CL 68:2

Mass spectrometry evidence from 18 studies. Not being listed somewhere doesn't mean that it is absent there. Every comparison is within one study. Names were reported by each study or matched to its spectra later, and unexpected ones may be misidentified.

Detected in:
- Huh-7 Lok cells (Homo sapiens)  2 studies
- sciatic nerve (Mus musculus)  2 studies
- Huh7 cells (Homo sapiens)  1 study
- GSC 8-11 cells (Homo sapiens)  1 study
- tongue (Homo sapiens)  1 study
- BT-549 cells (Homo sapiens)  1 study
- A375 cells (Homo sapiens)  1 study
- HT-1080 cells (Homo sapiens)  1 study
- dorsal root ganglion (Mus musculus)  1 study
- cerebral cortex (Mus musculus)  1 study
- liver (Mus musculus)  1 study
- skeletal muscle (Mus musculus)  1 study
- kidney (Mus musculus)  1 study
- retina (Mus musculus)  1 study
- inguinal adipose tissue (Mus musculus)  1 study
- cultured cells (Mycoplasma mycoides)  1 study
- distal colon (Rattus norvegicus)  1 study
- colon (Rattus norvegicus)  1 study
- intestinal neoplasm (Rattus norvegicus)  1 study
- cultured cells (Streptococcus pyogenes)  1 study

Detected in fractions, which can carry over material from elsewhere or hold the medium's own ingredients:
- RAW264.7 cells, mitochondria (Mus musculus)  1 study

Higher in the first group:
- vemurafenib-resistant vs parental, in human A375 melanoma cells: 6.2x (n=4)
- FabT mutant vs wild type, grown in THY, in Streptococcus pyogenes M28PF1 cultures in THY medium: 7.9x (n=4)
- FabT mutant vs wild type, grown in THY-Tween, in Streptococcus pyogenes M28PF1 cultures in THY-Tween medium: 9.8x (n=4)

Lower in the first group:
- eleostearic acid (25 µM, 8 h) vs vehicle, both with ACSL1 siRNA, in human BT-549 breast cancer cells: 1.6x (n=3)
- aged (112 weeks) vs young (8 weeks), in cerebral cortex of male C57BL/6J mice: 1.5x (n=5)